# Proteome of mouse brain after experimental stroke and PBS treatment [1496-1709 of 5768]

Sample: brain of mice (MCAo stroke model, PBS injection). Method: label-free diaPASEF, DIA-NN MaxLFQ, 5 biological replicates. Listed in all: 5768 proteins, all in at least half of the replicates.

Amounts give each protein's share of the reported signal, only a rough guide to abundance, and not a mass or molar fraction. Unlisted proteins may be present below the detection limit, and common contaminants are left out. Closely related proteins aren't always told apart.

| symbol | accession | protein name | share (ppm) |
| --- | --- | --- | --- |
| Map7 | O88735 | Ensconsin | 120 |
| Capns1 | O88456 | Calpain small subunit 1 | 120 |
| Ipo7 | Q9EPL8 | Importin-7 | 120 |
| Sugt1 | Q9CX34 | Protein SGT1 homolog | 120 |
| Gpc1 | Q9QZF2 | Glypican-1 | 120 |
| Rabgap1 | A2AWA9 | Rab GTPase-activating protein 1 | 120 |
| Atp8a1 | P70704 | Phospholipid-transporting ATPase IA | 120 |
| Homer2 | Q9QWW1 | Homer protein homolog 2 | 120 |
| Abcb1a | P21447 | ATP-dependent translocase ABCB1 | 120 |
| Ajm1 | A2AJA9 | Apical junction component 1 homolog | 120 |
| Amfr | Q9R049 | E3 ubiquitin-protein ligase AMFR | 120 |
| Slc25a18 | Q9DB41 | Mitochondrial glutamate carrier 2 | 120 |
| Cryl1 | Q99KP3 | Lambda-crystallin homolog | 120 |
| Fam131b | Q3TY60 | Protein FAM131B | 120 |
| Septin2 | P42208 | Septin-2 | 120 |
| Cyp46a1 | Q9WVK8 | Cholesterol 24-hydroxylase | 120 |
| Macrod2 | Q3UYG8 | ADP-ribose glycohydrolase MACROD2 | 120 |
| Ctsb | P10605 | Cathepsin B | 120 |
| Ppp1r9b | Q6R891 | Neurabin-2 | 120 |
| Ethe1 | Q9DCM0 | Persulfide dioxygenase ETHE1, mitochondrial | 120 |
| Mrpl39 | Q9JKF7 | Large ribosomal subunit protein mL39 | 120 |
| Rabl6 | Q5U3K5 | Rab-like protein 6 | 120 |
| Rims1 | Q99NE5 | Regulating synaptic membrane exocytosis protein 1 | 120 |
| Brsk2 | Q69Z98 | Serine/threonine-protein kinase BRSK2 | 120 |
| Rock2 | P70336 | Rho-associated protein kinase 2 | 120 |
| Paics | Q9DCL9 | Bifunctional phosphoribosylaminoimidazole carboxylase/phosphoribosylaminoimidazole succinocarboxamide synthetase | 120 |
| Nid1 | P10493 | Nidogen-1 | 120 |
| Syt3 | O35681 | Synaptotagmin-3 | 120 |
| Jam3 | Q9D8B7 | Junctional adhesion molecule C | 120 |
| Atp5pf | P97450 | ATP synthase peripheral stalk subunit F6, mitochondrial | 120 |
| Appl1 | Q8K3H0 | DCC-interacting protein 13-alpha | 120 |
| Rpl22 | P67984 | Large ribosomal subunit protein eL22 | 120 |
| Rab1b | Q9D1G1 | Ras-related protein Rab-1B | 120 |
| Mthfd1l | Q3V3R1 | Monofunctional C1-tetrahydrofolate synthase, mitochondrial | 120 |
| Cul5 | Q9D5V5 | Cullin-5 | 120 |
| Hycc2 | Q8C729 | Hyccin 2 | 120 |
| Plxna2 | P70207 | Plexin-A2 | 120 |
| Gspt1 | Q8R050 | Eukaryotic peptide chain release factor GTP-binding subunit ERF3A | 120 |
| Ndufaf5 | A2APY7 | Arginine-hydroxylase NDUFAF5, mitochondrial | 120 |
| Mcur1 | Q9CXD6 | Mitochondrial calcium uniporter regulator 1 | 120 |
| Bles03 | Q8VD62 | UPF0696 protein C11orf68 homolog | 120 |
| Arrb1 | Q8BWG8 | Beta-arrestin-1 | 120 |
| Bag6 | Q9Z1R2 | Large proline-rich protein BAG6 | 120 |
| Nf1 | Q04690 | Neurofibromin | 120 |
| Ap3m2 | Q8R2R9 | AP-3 complex subunit mu-2 | 120 |
| Diras1 | Q91Z61 | GTP-binding protein Di-Ras1 | 120 |
| Ipcef1 | Q5DU31 | Interactor protein for cytohesin exchange factors 1 | 120 |
| Pcdh1 | Q8CFX3 | Protocadherin 1 | 120 |
| Slc8a1 | P70414 | Sodium/calcium exchanger 1 | 120 |
| Ndel1 | Q9ERR1 | Nuclear distribution protein nudE-like 1 | 120 |
| Prkce | P16054 | Protein kinase C epsilon type | 120 |
| Epha7 | Q61772 | Ephrin type-A receptor 7 | 120 |
| Fermt2 | Q8CIB5 | Fermitin family homolog 2 | 120 |
| Exoc6b | A6H5Z3 | Exocyst complex component 6B | 120 |
| Bcat1 | P24288 | Branched-chain-amino-acid aminotransferase, cytosolic | 120 |
| Rad23b | P54728 | UV excision repair protein RAD23 homolog B | 120 |
| Add3 | Q9QYB5 | Gamma-adducin | 120 |
| Nceh1 | Q8BLF1 | Neutral cholesterol ester hydrolase 1 | 120 |
| Sult4a1 | P63046 | Sulfotransferase 4A1 | 120 |
| Vat1l | Q80TB8 | Synaptic vesicle membrane protein VAT-1 homolog-like | 120 |
| Mars1 | Q68FL6 | Methionine--tRNA ligase, cytoplasmic | 120 |
| Them6 | Q80ZW2 | Protein THEM6 | 120 |
| Ftl1 | P29391 | Ferritin light chain 1 | 120 |
| Epn1 | Q80VP1 | Epsin-1 | 120 |
| Mtmr9 | Q9Z2D0 | Myotubularin-related protein 9 | 120 |
| Ppp6r3 | Q922D4 | Serine/threonine-protein phosphatase 6 regulatory subunit 3 | 120 |
| Tm9sf3 | Q9ET30 | Transmembrane 9 superfamily member 3 | 120 |
| Sparcl1 | P70663 | SPARC-like protein 1 | 120 |
| Wdr47 | Q8CGF6 | WD repeat-containing protein 47 | 120 |
| Pgbd5 | D3YZI9 | PiggyBac transposable element-derived protein 5 | 120 |
| Nlgn3 | Q8BYM5 | Neuroligin-3 | 120 |
| Serpinb6 | Q60854 | Serpin B6 | 120 |
| Psma5 | Q9Z2U1 | Proteasome subunit alpha type-5 | 120 |
| Timm44 | O35857 | Mitochondrial import inner membrane translocase subunit TIM44 | 120 |
| Gucy1a2 | F8VQK3 | guanylate cyclase | 120 |
| Rpl34 | Q9D1R9 | Large ribosomal subunit protein eL34 | 120 |
| Plaa | P27612 | Phospholipase A-2-activating protein | 120 |
| Exoc2 | Q9D4H1 | Exocyst complex component 2 | 120 |
| Ccsap | Q8QZT2 | Centriole, cilia and spindle-associated protein | 120 |
| Mocs3 | A2BDX3 | Adenylyltransferase and sulfurtransferase MOCS3 | 120 |
| Ndufb11 | O09111 | NADH dehydrogenase [ubiquinone] 1 beta subcomplex subunit 11, mitochondrial | 120 |
| Slc27a1 | Q60714 | Long-chain fatty acid transport protein 1 | 120 |
| Ift172 | Q6VH22 | Intraflagellar transport protein 172 homolog | 110 |
| C1qc | Q02105 | Complement C1q subcomponent subunit C | 110 |
| Gmds | Q8K0C9 | GDP-mannose 4,6 dehydratase | 110 |
| Smu1 | Q3UKJ7 | WD40 repeat-containing protein SMU1 | 110 |
| Eif4h | Q9WUK2 | Eukaryotic translation initiation factor 4H | 110 |
| Dhx15 | O35286 | ATP-dependent RNA helicase DHX15 | 110 |
| Sacm1l | Q9EP69 | Phosphatidylinositol-3-phosphatase SAC1 | 110 |
| Mtx1 | P47802 | Metaxin-1 | 110 |
| Arfgef2 | A2A5R2 | Brefeldin A-inhibited guanine nucleotide-exchange protein 2 | 110 |
| Ksr2 | Q3UVC0 | Kinase suppressor of Ras 2 | 110 |
| Alg11 | Q3TZM9 | GDP-Man:Man(3)GlcNAc(2)-PP-Dol alpha-1,2-mannosyltransferase | 110 |
| Rbfox3/Rbfox2/Rbfox1 | Q8BIF2 | RNA binding protein fox-1 homolog 3 | 110 |
| Eef1d | P57776 | Elongation factor 1-delta | 110 |
| Nadk2 | Q8C5H8 | NAD kinase 2, mitochondrial | 110 |
| Nars1 | Q8BP47 | Asparagine--tRNA ligase, cytoplasmic | 110 |
| Ddhd2 | Q80Y98 | Triacylglycerol hydrolase DDHD2 | 110 |
| Aco1 | P28271 | Cytoplasmic aconitate hydratase | 110 |
| Plpp6 | Q9D4F2 | Polyisoprenoid diphosphate/phosphate phosphohydrolase PLPP6 | 110 |
| Dnajb2 | Q9QYI5 | DnaJ homolog subfamily B member 2 | 110 |
| Psmd4 | O35226 | 26S proteasome non-ATPase regulatory subunit 4 | 110 |
| Marcks | P26645 | Myristoylated alanine-rich C-kinase substrate | 110 |
| Tanc2 | A2A690 | Protein TANC2 | 110 |
| Mtcl3 | Q6NZL0 | Microtubule cross-linking factor 3 | 110 |
| Sri | Q6P069 | Sorcin | 110 |
| Rab39b | Q8BHC1 | Ras-related protein Rab-39B | 110 |
| Map2k4 | P47809 | Dual specificity mitogen-activated protein kinase kinase 4 | 110 |
| Fabp7 | P51880 | Fatty acid-binding protein, brain | 110 |
| Gsr | P47791 | Glutathione reductase, mitochondrial | 110 |
| Ube2i | P63280 | SUMO-conjugating enzyme UBC9 | 110 |
| Fah | P35505 | Fumarylacetoacetase | 110 |
| Habp4 | Q9JKS5 | Intracellular hyaluronan-binding protein 4 | 110 |
| Camk2g | Q923T9 | Calcium/calmodulin-dependent protein kinase type II subunit gamma | 110 |
| Ccz1 | Q8C1Y8 | Vacuolar fusion protein CCZ1 homolog | 110 |
| Osbpl10 | S4R1M9 | Oxysterol-binding protein-related protein 10 | 110 |
| Clic4 | Q9QYB1 | Chloride intracellular channel protein 4 | 110 |
| Trappc10 | Q3TLI0 | Trafficking protein particle complex subunit 10 | 110 |
| Nectin1 | Q9JKF6 | Nectin-1 | 110 |
| Cbr3 | Q8K354 | Carbonyl reductase [NADPH] 3 | 110 |
| Eif5 | P59325 | Eukaryotic translation initiation factor 5 | 110 |
| Nutf2 | P61971 | Nuclear transport factor 2 | 110 |
| Snrnp200 | Q6P4T2 | U5 small nuclear ribonucleoprotein 200 kDa helicase | 110 |
| Atg7 | Q9D906 | Ubiquitin-like modifier-activating enzyme ATG7 | 110 |
| Rps24 | P62849 | Small ribosomal subunit protein eS24 | 110 |
| Lingo1 | Q9D1T0 | Leucine-rich repeat and immunoglobulin-like domain-containing nogo receptor-interacting protein 1 | 110 |
| Lipt2 | Q9D009 | Octanoyl-[acyl-carrier-protein]:protein N-octanoyltransferase LIPT2, mitochondrial | 110 |
| Thnsl1 | Q8BH55 | Threonine synthase-like 1 | 110 |
| Pdia6 | Q922R8 | Protein disulfide-isomerase A6 | 110 |
| Relch | Q148V7 | RAB11-binding protein RELCH | 110 |
| Trim65 | Q8BFW4 | E3 ubiquitin-protein ligase TRIM65 | 110 |
| Adgra3 | Q7TT36 | Adhesion G protein-coupled receptor A3 | 110 |
| Tars1 | Q9D0R2 | Threonine--tRNA ligase 1, cytoplasmic | 110 |
| Sh3gl1 | Q62419 | Endophilin-A2 | 110 |
| Hsdl1 | Q8BTX9 | Inactive hydroxysteroid dehydrogenase-like protein 1 | 110 |
| Uba5 | Q8VE47 | Ubiquitin-like modifier-activating enzyme 5 | 110 |
| Acap2 | Q6ZQK5 | Arf-GAP with coiled-coil, ANK repeat and PH domain-containing protein 2 | 110 |
| Srm | Q64674 | Spermidine synthase | 110 |
| Rplp2 | P99027 | Large ribosomal subunit protein P2 | 110 |
| Bmpr2 | O35607 | Bone morphogenetic protein receptor type-2 | 110 |
| Gng3 | P63216 | Guanine nucleotide-binding protein G(I)/G(S)/G(O) subunit gamma-3 | 110 |
| Ncs1 | Q8BNY6 | Neuronal calcium sensor 1 | 110 |
| Snx6 | Q6P8X1 | Sorting nexin-6 | 110 |
| Stoml2 | Q99JB2 | Stomatin-like protein 2, mitochondrial | 110 |
| Ilf3 | Q9Z1X4 | Interleukin enhancer-binding factor 3 | 110 |
| Kctd12 | Q6WVG3 | BTB/POZ domain-containing protein KCTD12 | 110 |
| Fkbp8 | O35465 | Peptidyl-prolyl cis-trans isomerase FKBP8 | 110 |
| Eif4a3 | Q91VC3 | Eukaryotic initiation factor 4A-III | 110 |
| Snap47 | Q8R570 | Synaptosomal-associated protein 47 | 110 |
| Ilf2 | Q9CXY6 | Interleukin enhancer-binding factor 2 | 110 |
| Oplah | Q8K010 | 5-oxoprolinase | 110 |
| Rars2 | Q3U186 | Probable arginine--tRNA ligase, mitochondrial | 110 |
| Macroh2a2 | Q8CCK0 | Core histone macro-H2A.2 | 110 |
| Acot2 | Q9QYR9 | Acyl-coenzyme A thioesterase 2, mitochondrial | 110 |
| Fahd1 | Q8R0F8 | Oxaloacetate tautomerase FAHD1, mitochondrial | 110 |
| Wbp2 | P97765 | WW domain-binding protein 2 | 110 |
| Tpm3-rs7 | D3Z2H9 | Tropomyosin 3, related sequence 7 | 110 |
| Nap1l1 | P28656 | Nucleosome assembly protein 1-like 1 | 110 |
| Calb2 | Q08331 | Calretinin | 110 |
| Psmb3 | Q9R1P1 | Proteasome subunit beta type-3 | 110 |
| Psmb6 | Q60692 | Proteasome subunit beta type-6 | 110 |
| Arl6ip1 | Q9JKW0 | ADP-ribosylation factor-like protein 6-interacting protein 1 | 110 |
| Gk | Q64516 | Glycerol kinase | 110 |
| Dnajb4 | Q9D832 | DnaJ homolog subfamily B member 4 | 110 |
| Ssu72 | Q9CY97 | RNA polymerase II subunit A C-terminal domain phosphatase SSU72 | 110 |
| Mink1 | Q9JM52 | Misshapen-like kinase 1 | 110 |
| Selenbp1 | P17563 | Methanethiol oxidase | 110 |
| Lypla1 | P97823 | Acyl-protein thioesterase 1 | 110 |
| Psmc3 | O88685 | 26S proteasome regulatory subunit 6A | 110 |
| Aarsd1 | Q3THG9 | Alanyl-tRNA editing protein Aarsd1 | 110 |
| Ptpn5 | P54830 | Tyrosine-protein phosphatase non-receptor type 5 | 110 |
| Pitrm1 | Q8K411 | Presequence protease, mitochondrial | 110 |
| Fis1 | Q9CQ92 | Mitochondrial fission 1 protein | 110 |
| Isyna1 | Q9JHU9 | Inositol-3-phosphate synthase 1 | 110 |
| Acadvl | P50544 | Very long-chain specific acyl-CoA dehydrogenase, mitochondrial | 110 |
| Clcn6 | O35454 | H(+)/Cl(-) exchange transporter 6 | 110 |
| Elp3 | Q9CZX0 | Elongator complex protein 3 | 110 |
| Prnp | P04925 | Major prion protein | 110 |
| Dhrs4 | Q99LB2 | Dehydrogenase/reductase SDR family member 4 | 110 |
| Kif21a | Q9QXL2 | Kinesin-like protein KIF21A | 110 |
| Gcdh | Q60759 | Glutaryl-CoA dehydrogenase, mitochondrial | 110 |
| Taok1 | Q5F2E8 | Serine/threonine-protein kinase TAO1 | 110 |
| Slc30a1 | Q60738 | Proton-coupled zinc antiporter SLC30A1 | 110 |
| Acsf3 | Q3URE1 | Malonate--CoA ligase ACSF3, mitochondrial | 110 |
| Oxnad1 | Q8VE38 | Oxidoreductase NAD-binding domain-containing protein 1 | 110 |
| Carm1 | Q9WVG6 | Histone-arginine methyltransferase CARM1 | 110 |
| Hdlbp | Q8VDJ3 | Vigilin | 110 |
| Rab2b | P59279 | Ras-related protein Rab-2B | 110 |
| Agfg1 | Q8K2K6 | Arf-GAP domain and FG repeat-containing protein 1 | 110 |
| Clcn3 | P51791 | H(+)/Cl(-) exchange transporter 3 | 110 |
| Rab3gap1 | Q80UJ7 | Rab3 GTPase-activating protein catalytic subunit | 110 |
| Cds2 | Q99L43 | Phosphatidate cytidylyltransferase 2 | 110 |
| Tbcb | Q9D1E6 | Tubulin-folding cofactor B | 110 |
| Pgm3 | Q9CYR6 | Phosphoacetylglucosamine mutase | 110 |
| Tm9sf2 | P58021 | Transmembrane 9 superfamily member 2 | 110 |
| Mtpn | P62774 | Myotrophin | 110 |
| Pdia4 | P08003 | Protein disulfide-isomerase A4 | 110 |
| Cndp2 | Q9D1A2 | Cytosolic non-specific dipeptidase | 110 |
| Hecw2 | Q6I6G8 | E3 ubiquitin-protein ligase HECW2 | 110 |
| Spr | Q64105 | Sepiapterin reductase | 110 |
| Abcf1 | Q6P542 | ATP-binding cassette sub-family F member 1 | 110 |
| Arhgap39 | P59281 | Rho GTPase-activating protein 39 | 110 |
| Agpat5 | Q9D1E8 | 1-acyl-sn-glycerol-3-phosphate acyltransferase epsilon | 110 |
| Prkar1a | Q9DBC7 | cAMP-dependent protein kinase type I-alpha regulatory subunit | 110 |
| Praf2 | Q9JIG8 | PRA1 family protein 2 | 110 |
| Uggt1 | Q6P5E4 | UDP-glucose:glycoprotein glucosyltransferase 1 | 110 |
| Gripap1 | Q8VD04 | GRIP1-associated protein 1 | 110 |
| Impact | O55091 | Protein IMPACT | 110 |
| Gnai3 | Q9DC51 | Guanine nucleotide-binding protein G(i) subunit alpha-3 | 110 |
| Plekhb1 | Q9QYE9 | Pleckstrin homology domain-containing family B member 1 | 110 |
| Mrpl22 | Q8BU88 | Large ribosomal subunit protein uL22m | 100 |
| Gps1 | Q99LD4 | COP9 signalosome complex subunit 1 | 100 |
| Ppp1cc | P63087 | Serine/threonine-protein phosphatase PP1-gamma catalytic subunit | 100 |
| Scn1b | P97952 | Sodium channel regulatory subunit beta-1 | 100 |